csc-1 (Chromosome segregation and cytokinesis defective protein 1), Caenorhabditis elegans

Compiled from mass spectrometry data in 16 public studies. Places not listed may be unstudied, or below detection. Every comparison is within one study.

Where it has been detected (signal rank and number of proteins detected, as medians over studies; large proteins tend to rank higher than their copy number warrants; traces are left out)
- gonad  rank 1500 of 2500 (1 study)
- whole organism  rank 1900 of 3800 (5 studies, 760 to 2400)
- young adult  rank 2300 of 5400 (1 study)
- whole animal  rank 2300 of 5200 (2 studies, 2300 to 2400)
- whole body  rank 2500 of 5200 (6 studies, 2100 to 3200)

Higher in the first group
- day 5 vs day 1 of adulthood, wild type — whole adult C. elegans worms — 2.7× (n=4)
- day 15 vs day 1 of adulthood, wild type — whole adult C. elegans worms — 1.5× (n=4)
- daf-2(e1370) vs wild type, both at day 15 of adulthood — whole adult C. elegans worms — 1.7× (n=4)
- 200 µg/mL silica nanoparticles vs water mock control — whole 4-day-old adult Caenorhabditis elegans EG1285 unc-47p::GFP GABAergic reporter worms — 1.9× (n=6)
- cisplatin (300 ug/ml, 6 h) vs untreated — 1-day-old adult Caenorhabditis elegans wild-type worms — 1.6× (n=4)
- cisplatin (300 ug/ml, 6 h) vs untreated, in sek-1 mutants — 1-day-old adult Caenorhabditis elegans sek-1 mutant worms — 1.5× (n=4)

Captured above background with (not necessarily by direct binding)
- DAF-16::TurboID pull-down vs control line pull-down, wild-type background — streptavidin pull-downs of biotinylated proteins from whole Caenorhabditis elegans animals — quantified only in DAF-16 wild type (n=3)
- DAF-16::TurboID pull-down in daf-2(e1370) vs control line pull-down — streptavidin pull-downs of biotinylated proteins from whole Caenorhabditis elegans animals — quantified only in DAF-16 daf-2 (n=3)

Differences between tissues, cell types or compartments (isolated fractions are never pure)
- gonad vs intestine, tissue pooled from five worms — Caenorhabditis elegans — quantified only in gonad, 5 worms (n=4)